## Saccharopepsin (CNAG_00581), Cryptococcus neoformans

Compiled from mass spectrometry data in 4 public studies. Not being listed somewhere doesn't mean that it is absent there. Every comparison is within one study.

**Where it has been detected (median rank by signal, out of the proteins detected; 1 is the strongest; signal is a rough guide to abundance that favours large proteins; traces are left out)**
cultured cells — no. 360 of 2700 (3 studies, 260 to 470)

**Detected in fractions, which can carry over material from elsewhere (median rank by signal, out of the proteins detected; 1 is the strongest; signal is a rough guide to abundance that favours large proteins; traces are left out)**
cultured cells, cytoplasm — no. 38 of 820 (1 study)

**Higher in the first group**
DMEM at 37°C and 5% CO2 vs YPD at 30°C, wild type, in Cryptococcus neoformans KN99 cells: 6.9-fold (n=4)